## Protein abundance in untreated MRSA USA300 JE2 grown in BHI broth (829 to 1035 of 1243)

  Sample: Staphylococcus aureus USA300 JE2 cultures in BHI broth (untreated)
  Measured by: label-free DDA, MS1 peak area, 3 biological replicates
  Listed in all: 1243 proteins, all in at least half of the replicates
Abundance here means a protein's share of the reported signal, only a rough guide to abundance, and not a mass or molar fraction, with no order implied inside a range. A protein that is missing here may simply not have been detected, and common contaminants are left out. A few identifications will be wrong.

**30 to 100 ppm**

| Symbol | Protein id | Protein |
| --- | --- | --- |
| arcC3 | Q2FKJ8 | Carbamate kinase 3 |
| clfA | A0A0H2XG16 | Clumping factor A |
| cls | A0A0H2XGI3 | Cardiolipin synthase |
| efb | A0A0H2XIH9 | Fibrinogen-binding protein |
| fbp | A8Z3B1 | Fructose-1,6-bisphosphatase class 3 |
| fruB | A0A0H2XHH7 | Tagatose-6-phosphate kinase |
| fumC | A0A0H2XEK9 | Fumarate hydratase class II |
| gntK | A0A0H2XIM0 | Gluconate kinase |
| graS | A8Z182 | Sensor protein kinase GraS |
| lipM | A0A0H2XFB3 | Octanoyltransferase LipM |
| manA | A0A0H2XE87 | Mannose-6-phosphate isomerase |
| mnhA1 | A8Z059 | Na(+)/H(+) antiporter subunit A1 |
| moeB | A0A0H2XGQ6 | Molybdopterin biosynthesis protein B |
| mtlF | A0A0H2XK28 | PTS system mannitol-specific EIICB component |
| nagE | A0A0H2XGN6 | Phosphotransferase system, N-acetylglucosamine-specific IIBC component |
| nirD | A0A0H2XI54 | Nitrite reductase |
| nnrD | A0A0H2XDS1 | ADP-dependent (S)-NAD(P)H-hydrate dehydratase |
| oppD | A0A0H2XJ10 | Oligopeptide ABC transporter, ATP-binding protein |
| panC | A8Z3J8 | Pantothenate synthetase |
| pckA | Q2FFV5 | Phosphoenolpyruvate carboxykinase (ATP) |
| pflA | Q2FK43 | Pyruvate formate-lyase-activating enzyme |
| pheA | A0A0H2XDY8 | prephenate dehydratase |
| purD | A0A0H2XFS4 | Phosphoribosylamine--glycine ligase |
| purF | A0A0H2XFY4 | Amidophosphoribosyltransferase |
| purL | Q2FI09 | Phosphoribosylformylglycinamidine synthase subunit PurL |
| purM | A8Z1L3 | Phosphoribosylformylglycinamidine cyclo-ligase |
| pyrE | A0A0H2XH75 | Orotate phosphoribosyltransferase |
| queC | Q2FIS8 | 7-cyano-7-deazaguanine synthase |
| queF | A8Z000 | NADPH-dependent 7-cyano-7-deazaguanine reductase |
| rlmH | Q2FKN2 | Ribosomal RNA large subunit methyltransferase H |
| rpoF | A0A0H2XE01 | RNA polymerase sigma factor |
| SAUSA300_0089 | A0A0H2XGZ4 | tRNA-dihydrouridine synthase |
| SAUSA300_0172 | A0A0H2XGJ8 | Uncharacterized protein |
| SAUSA300_0231 | A0A0H2XGI8 | ABC transporter, substrate-binding protein |
| SAUSA300_0247 | A0A0H2XHX1 | Putative teichoic acid biosynthesis protein B |
| SAUSA300_0339 | A0A0H2XGT1 | Luciferase-like domain-containing protein |
| SAUSA300_0362 | A0A0H2XJS2 | Mechanosensitive ion channel family protein |
| SAUSA300_0363 | A0A0H2XF96 | Cytosolic protein |
| SAUSA300_0384 | A0A0H2XEY5 | Uncharacterized protein |
| SAUSA300_0420 | A0A0H2XKB6 | Cytosolic protein |
| SAUSA300_0483 | A0A0H2XGV2 | Tetrapyrrole methylase family protein |
| SAUSA300_0542 | A0A0H2XGW9 | Deoxynucleoside kinase family protein |
| SAUSA300_0576 | A0A0H2XJ58 | Putative Pyridine nucleotide-disulphide oxidoreductase |
| SAUSA300_0592 | A0A0H2XE39 | Uncharacterized protein |
| SAUSA300_0628 | A0A0H2XED9 | Teichoic acid biosynthesis protein D |
| SAUSA300_0677 | A0A0H2XJF9 | Putative deoxyribodipyrimidine photolyase |
| SAUSA300_0693 | A0A0H2XH45 | Putative lipoprotein |
| SAUSA300_0753 | Q2FIM4 | Epimerase family protein SAUSA300_0753 |
| SAUSA300_0793 | A0A0H2XEM2 | DUF1963 domain-containing protein |
| SAUSA300_0834 | A0A0H2XIS1 | D-isomer specific 2-hydroxyacid dehydrogenase |
| SAUSA300_0841 | A0A0H2XK09 | Type II NADH:quinone oxidoreductase |
| SAUSA300_0925 | A0A0H2XHT6 | 5' nucleotidase family protein |
| SAUSA300_1036 | A0A0H2XGX1 | RNA methyltransferase, TrmH family |
| SAUSA300_1040 | A0A0H2XHV3 | Cell division protein ZapA |
| SAUSA300_1070 | A0A0H2XHJ3 | Acetyltransferase, GNAT family |
| SAUSA300_1161 | A0A0H2XE67 | Ribosomal protein L7Ae |
| SAUSA300_1199 | A0A0H2XHV8 | Putative aluminium resistance protein |
| SAUSA300_1216 | A0A0H2XHS8 | Cardiolipin synthase |
| SAUSA300_1277 | A0A0H2XEU8 | Permease |
| SAUSA300_1298 | A0A0H2XH84 | Putative XpaC protein |
| SAUSA300_1361 | A0A0H2XI67 | Heptaprenyl pyrophosphate synthase subunit A |
| SAUSA300_1458 | A0A0H2XE76 | Glyoxalase family protein |
| SAUSA300_1569 | A0A0H2XFW4 | Peptidase, U32 family |
| SAUSA300_1651 | A0A0H2XHN7 | CBS domain protein |
| SAUSA300_1669 | A0A0H2XJX6 | Aminotransferase, class V |
| SAUSA300_1689 | Q2FFZ5 | UPF0354 protein SAUSA300_1689 |
| SAUSA300_1692 | A0A0H2XFE1 | PepSY domain-containing protein |
| SAUSA300_1780 | A0A0H2XIL8 | Serine hydrolase family protein |
| SAUSA300_1850 | A0A0H2XG67 | Metal-dependent hydrolase |
| SAUSA300_1852 | A0A0H2XKK1 | Putative ABC transporter, ATP-binding protein |
| SAUSA300_2043 | A0A0H2XDN5 | Copper-sensing transcriptional repressor CsoR |
| SAUSA300_2083 | A0A0H2XDE9 | Acetyltransferase, GNAT family |
| SAUSA300_2087 | A0A0H2XJH8 | Peptidase M20 domain-containing protein 2 |
| SAUSA300_2160 | A0A0H2XHL6 | Transcriptional regulator, MerR family |
| SAUSA300_2398 | A0A0H2XJF7 | Putative membrane protein |
| SAUSA300_2418 | A0A0H2XGT6 | Carboxymuconolactone decarboxylase-like domain-containing protein |
| SAUSA300_2592 | A0A0H2XJ20 | DoxX family protein |
| topB | Q2FEN5 | DNA topoisomerase 3 |

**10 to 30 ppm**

| Gene | Accession | Protein name |
| --- | --- | --- |
| accB | A0A0H2XGF5 | Biotin carboxyl carrier protein of acetyl-CoA carboxylase |
| addB | Q2FIA9 | ATP-dependent helicase/deoxyribonuclease subunit B |
| argG | A8Z067 | Argininosuccinate synthase |
| asd | A0A0H2XJP5 | Aspartate-semialdehyde dehydrogenase |
| cobI | A0A0H2XIB0 | Transporter, CorA family |
| copA | Q2FDV0 | Copper-exporting P-type ATPase |
| dinG | Q2FGY5 | 3'-5' exonuclease DinG |
| divIB | A0A0H2XHZ8 | Cell division protein DivIB |
| dnaG | A0A0H2XHU2 | DNA primase |
| egtUBC | A0A0H2XK79 | Probable ergothioneine transporter EgtUBC |
| fabZ | A8Z4Z7 | 3-hydroxyacyl-[acyl-carrier-protein] dehydratase FabZ |
| fmtC | A0A0H2XI50 | Phosphatidylglycerol lysyltransferase |
| gcvH | A8Z1D8 | Glycine cleavage system H protein |
| glcT | A8Z228 | Protein GlcT |
| glpQ | A0A0H2XHP4 | Glycerophosphoryl diester phosphodiesterase |
| hutU | A0A0H2XDW3 | Urocanate hydratase |
| ipdC | A0A0H2XEM7 | Indole-3-pyruvate decarboxylase |
| isdI | Q2FK96 | Heme oxygenase (staphylobilin-producing) 2 |
| lexA | Q2FH94 | LexA repressor |
| mgt | A8YY46 | Monofunctional glycosyltransferase |
| moaC | A8Z372 | Cyclic pyranopterin monophosphate synthase |
| mobB | A0A0H2XE14 | Molybdopterin-guanine dinucleotide biosynthesis protein B |
| mtlA | A0A0H2XGP6 | Mannitol-specific phosphotransferase enzyme IIA component |
| mutL | A8Z1W7 | DNA mismatch repair protein MutL |
| mutM | A0A0H2XHT1 | Formamidopyrimidine-DNA glycosylase |
| mvaD | A0A0H2XIV6 | diphosphomevalonate decarboxylase |
| nagB | Q2FJ71 | Glucosamine-6-phosphate deaminase |
| narJ | A0A0H2XJ07 | Respiratory nitrate reductase, delta subunit |
| narT | Q2FEB0 | Probable nitrate transporter NarT |
| nreB | A8Z581 | Oxygen sensor histidine kinase NreB |
| nusB | A8Z464 | Transcription antitermination protein NusB |
| odhB | Q2FH26 | Dihydrolipoyllysine-residue succinyltransferase component of 2-oxoglutarate dehydrogenase complex |
| oppA | A0A0H2XIJ5 | Oligopeptide ABC transporter, substrate-binding protein |
| phoP | A0A0H2XI00 | Alkaline phosphatase synthesis transcriptional regulatory protein PhoP |
| plsY | Q2FH82 | Glycerol-3-phosphate acyltransferase |
| potA | Q2FHY1 | Spermidine/putrescine import ATP-binding protein PotA |
| purE | A0A0H2XKD0 | N5-carboxyaminoimidazole ribonucleotide mutase |
| purS | A0A0H2XGZ9 | Phosphoribosylformylglycinamidine synthase subunit PurS |
| pyrR | A8Z3N5 | Bifunctional protein PyrR |
| qoxC | Q2FI19 | Probable quinol oxidase subunit 3 |
| rbsK | A0A0H2XI12 | Ribokinase |
| recF | A8YYS7 | DNA replication and repair protein RecF |
| recG | A0A0H2XIE8 | ATP-dependent DNA helicase RecG |
| recJ | A0A0H2XDJ7 | Single-stranded-DNA-specific exonuclease RecJ |
| ribH | A8Z4J3 | 6,7-dimethyl-8-ribityllumazine synthase |
| rnz | A8Z2D7 | Ribonuclease Z |
| rsbV | A0A0H2XG98 | Anti-sigma factor antagonist |
| rsmI | A0A0H2XEL0 | Ribosomal RNA small subunit methyltransferase I |
| sarZ | Q2FEB2 | HTH-type transcriptional regulator SarZ |
| SAUSA300_0027 | A0A0H2XHW3 | Uncharacterized protein |
| SAUSA300_0213 | A0A0H2XGR9 | Oxidoreductase, Gfo/Idh/MocA family |
| SAUSA300_0232 | A0A0H2XGA2 | DUF488 domain-containing protein |
| SAUSA300_0289 | A0A0H2XH25 | TIGR01741 family protein |
| SAUSA300_0321 | A0A0H2XFI2 | BD-FAE-like domain-containing protein |
| SAUSA300_0356 | A0A0H2XFA3 | Cyclase family protein |
| SAUSA300_0463 | A0A0H2XF94 | Initiation-control protein YabA |
| SAUSA300_0482 | A0A0H2XI36 | Polysaccharide biosynthesis protein |
| SAUSA300_0534 | A0A0H2XE49 | Amidohydrolase |
| SAUSA300_0549 | A0A0H2XI10 | Glycosyl transferase, group 1 family protein |
| SAUSA300_0556 | A0A0H2XGT0 | SIS domain protein |
| SAUSA300_0630 | A0A0H2XKC5 | ABC transporter, ATP-binding protein |
| SAUSA300_0657 | A0A0H2XF83 | DUF402 domain-containing protein |
| SAUSA300_0659 | A0A0H2XH13 | Sugar efflux transporter |
| SAUSA300_0706 | A0A0H2XET0 | Putative osmoprotectant ABC transporter, ATP-binding protein |
| SAUSA300_0832 | A0A0H2XE12 | DUF86 domain-containing protein |
| SAUSA300_0859 | A0A0H2XGI5 | NADH-dependent flavin oxidoreductase |
| SAUSA300_0882 | A0A0H2XK62 | YbhB/YbcL family Raf kinase inhibitor-like protein |
| SAUSA300_0938 | A0A0H2XI35 | Phage protein |
| SAUSA300_0945 | A0A0H2XJA7 | isochorismate synthase |
| SAUSA300_0958 | A0A0H2XFZ6 | Transcriptional regulator |
| SAUSA300_0978 | A0A0H2XIJ9 | ABC transporter, ATP-binding protein |
| SAUSA300_0980 | A0A0H2XHX8 | Putative membrane protein |
| SAUSA300_0981 | A0A0H2XDU9 | Class I SAM-dependent rRNA methyltransferase |
| SAUSA300_0987 | A0A0H2XJA4 | Cytochrome D ubiquinol oxidase, subunit II |
| SAUSA300_1011 | A0A0H2XGZ2 | Uncharacterized protein |
| SAUSA300_1042 | A0A0H2XK06 | DNA polymerase beta |
| SAUSA300_1052 | A0A0H2XH00 | Fibrinogen-binding protein |
| SAUSA300_1170 | A0A0H2XG09 | Transcriptional regulator, GntR family |
| SAUSA300_1194 | A0A0H2XHD0 | Hydrolase, alpha/beta hydrolase fold family |
| SAUSA300_1203 | A0A0H2XJX2 | DNA-binding protein |
| SAUSA300_1226 | A0A0H2XHR4 | Homoserine dehydrogenase |
| SAUSA300_1230 | A0A0H2XIS0 | Uncharacterized protein |
| SAUSA300_1231 | A0A0H2XDZ6 | Gamma-aminobutyrate permease |
| SAUSA300_1291 | Q2FH40 | Uncharacterized hydrolase SAUSA300_1291 |
| SAUSA300_1301 | A0A0H2XEZ0 | Uncharacterized protein |
| SAUSA300_1335 | A0A0H2XFD4 | DUF4889 domain-containing protein |
| SAUSA300_1524 | A0A0H2XEM9 | CBS domain pair protein |
| SAUSA300_1537 | A0A0H2XIG3 | Ribosomal RNA small subunit methyltransferase E |
| SAUSA300_1691 | A0A0H2XJ82 | Glutamyl-aminopeptidase |
| SAUSA300_1700 | A0A0H2XJL8 | Polysaccharide biosynthesis protein |
| SAUSA300_1785 | A0A0H2XFZ7 | Putative ABC transporter protein EcsB |
| SAUSA300_1786 | A0A0H2XJD3 | ABC transporter, ATP-binding protein EcsA |
| SAUSA300_1847 | Q2FFM9 | Putative multidrug export ATP-binding/permease protein SAUSA300_1847 |
| SAUSA300_1853 | A0A0H2XGJ5 | Transcriptional regulator |
| SAUSA300_1898 | A0A0H2XFB5 | Pectate lyase superfamily protein domain-containing protein |
| SAUSA300_1906 | A0A0H2XF63 | DUF4097 domain-containing protein |
| SAUSA300_1971 | A0A0H2XJC8 | Endoribonuclease MazF |
| SAUSA300_1975 | Q2FFA2 | Uncharacterized leukocidin-like protein 2 |
| SAUSA300_2030 | A0A0H2XIQ7 | Putative membrane protein |
| SAUSA300_2070 | A0A0H2XJW1 | Threonylcarbamoyl-AMP synthase |
| SAUSA300_2101 | A0A0H2XJ77 | SAP domain protein |
| SAUSA300_2133 | A0A0H2XFJ7 | Transporter gate domain protein |
| SAUSA300_2156 | A0A0H2XG91 | Lactose phosphotransferase system repressor |
| SAUSA300_2215 | A0A0H2XFQ9 | Glyoxalase-like domain-containing protein |
| SAUSA300_2267 | A0A0H2XGG3 | Hydrolase, haloacid dehalogenase-like family |
| SAUSA300_2273 | A0A0H2XHM4 | Na+/H+ antiporter family protein |
| SAUSA300_2352 | A0A0H2XJ67 | Putative mRNA interferase YoeB |
| SAUSA300_2381 | A0A0H2XGN1 | Peptidase C39-like domain-containing protein |
| SAUSA300_2385 | A0A0H2XDX7 | Putative membrane protein |
| SAUSA300_2459 | A0A0H2XHV0 | Transcriptional regulator, MarR family |
| SAUSA300_2480 | A0A0H2XI75 | Transcriptional regulator, LysR family |
| SAUSA300_2505 | A0A0H2XFS5 | Acetyltransferase, GNAT family |
| SAUSA300_2513 | A0A0H2XFM0 | NmrA-like domain-containing protein |
| SAUSA300_2543 | A0A0H2XEL3 | Signal transduction protein TRAP |
| SAUSA300_2587 | A0A0H2XK29 | Accessory secretory protein Asp1 |
| sek | A0A0H2XJE8 | Staphylococcal enterotoxin K |
| seq | A0A0H2XFV8 | Staphylococcal enterotoxin Q |
| sufS | A0A0H2XHJ5 | Probable cysteine desulfurase |
| sun | A0A0H2XI89 | 16S rRNA (cytosine(967)-C(5))-methyltransferase |
| tagB | A0A0H2XHY7 | Teichoic acid biosynthesis protein B |
| tagG | A0A0H2XIF1 | Transport permease protein |
| tagX | A0A0H2XFP2 | Putative glycosyltransferase TagX |
| trkA | A0A0H2XI70 | Potassium uptake protein |
| ung | A8YZS8 | Uracil-DNA glycosylase |
| ureC | Q2FEK3 | Urease subunit alpha |
| USA300HOU_1040 | A8Z1N7 | UPF0223 protein USA300HOU_1040 |
| vga | A0A0H2XGI4 | ABC transporter, ATP-binding protein |
| vraS | A0A0H2XJC3 | Sensor protein VraS |
| xerD | A0A0H2XE73 | Tyrosine recombinase XerD |